# tatA, Sec-independent protein translocase protein TatA in Pseudomonas aeruginosa

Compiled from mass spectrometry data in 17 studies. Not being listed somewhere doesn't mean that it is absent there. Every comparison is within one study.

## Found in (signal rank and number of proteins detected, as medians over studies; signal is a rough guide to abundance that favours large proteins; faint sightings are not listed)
- intracellular in epithelial cells (Pseudomonas aeruginosa with Homo sapiens); no. 710 of 4200 (1 study)
- cultured cells; no. 1000 of 2800 (13 studies, middle half 700 to 1100)
- cultured cells (Pseudomonas aeruginosa with Pseudomonas phage phiKZ); no. 1100 of 3000 (2 studies)

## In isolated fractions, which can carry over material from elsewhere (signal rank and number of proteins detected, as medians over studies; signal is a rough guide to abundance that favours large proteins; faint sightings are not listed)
- cultured cells, membranes; no. 240 of 3600 (1 study)
- cultured cells, extracellular vesicles; no. 220 of 1200 (1 study)
- cultured cells, soluble fraction; no. 620 of 2200 (1 study)

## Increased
- carbenicillin (4 h) vs untreated 4 h control [Pseudomonas aeruginosa clinical isolate LESB58 grown in cation-adjusted Mueller-Hinton broth]: 1.7-fold (n=4)

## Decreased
- oxaborole-resistant mutant 11 vs wild type [Pseudomonas aeruginosa cultured in LB medium to early stationary phase]: 2.6-fold (n=4)